# CTHT_0061360, 3-hydroxyisobutyryl-CoA hydrolase in Chaetomium thermophilum [G0SFA5]

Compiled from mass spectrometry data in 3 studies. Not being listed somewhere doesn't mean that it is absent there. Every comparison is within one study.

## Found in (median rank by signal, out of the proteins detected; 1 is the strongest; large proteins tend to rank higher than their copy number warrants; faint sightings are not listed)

  mycelium  #460 of 3700 (1 study)
  cultured cells  #980 of 5000 (1 study)

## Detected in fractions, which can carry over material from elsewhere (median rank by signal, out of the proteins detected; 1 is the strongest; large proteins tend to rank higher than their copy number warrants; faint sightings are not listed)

  cultured cells, high-molecular-weight SEC fractions  #590 of 3000 (1 study)